**RPI1, Probable ribose-5-phosphate isomerase 1, Arabidopsis thaliana**

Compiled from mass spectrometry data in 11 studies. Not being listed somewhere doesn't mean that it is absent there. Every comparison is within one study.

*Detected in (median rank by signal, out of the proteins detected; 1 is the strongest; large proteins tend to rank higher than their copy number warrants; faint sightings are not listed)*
* seedling: rank 3000 of 6100 (5 studies, 2700 to 3900)
* whole plant: rank 4100 of 8500 (2 studies, 4000 to 4200)

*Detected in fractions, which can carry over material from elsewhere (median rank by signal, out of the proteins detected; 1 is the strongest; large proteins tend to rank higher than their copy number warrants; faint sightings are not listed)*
* cell suspension culture, soluble fraction: rank 1400 of 6000 (1 study)

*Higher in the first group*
* ciaf1-1 mutant vs wild type Col-0 [leaves of mature rosette of Arabidopsis thaliana]: 1.4-fold (n=2)
* pNHP1 line vs wild type [leaves of 28-day-old Arabidopsis thaliana plants]: 4-fold (n=3)
* pNHP2 line vs wild type [leaves of 28-day-old Arabidopsis thaliana plants]: 4.7-fold (n=3)
* imbibed (48 h) vs after-ripened seeds, monosomal fraction [seeds of Arabidopsis thaliana accession Col-0]: 8.4-fold (n=3)

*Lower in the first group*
* Cvi-0 vs Col-0, imbibed seeds, monosomal fraction [seeds of Arabidopsis thaliana accession Cvi-0 vs seeds of Arabidopsis thaliana accession Col-0]: 3.2-fold (n=3)
* carbon starvation vs control with carbon, in atg7 knockout [Arabidopsis thaliana plants]: 2.3-fold (n=4)